# Equus caballus CAV2 (Caveolin-2)

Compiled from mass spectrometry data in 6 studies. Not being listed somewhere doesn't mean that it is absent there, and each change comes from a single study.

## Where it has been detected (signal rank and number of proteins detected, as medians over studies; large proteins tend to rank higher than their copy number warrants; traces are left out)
deep digital flexor tendon [#410 of 3900 (1 study)]
superficial digital flexor tendon [#500 of 4600 (1 study)]
common digital extensor tendon [#520 of 3800 (1 study)]
articular cartilage [#890 of 3000 (1 study)]
left atrium [#1300 of 2800 (2 studies, 1200 to 1400)]
right atrium [#1400 of 3000 (1 study)]
myofibroblasts [#1700 of 3200 (1 study)]
left ventricle [#2100 of 3600 (2 studies, 1800 to 2500)]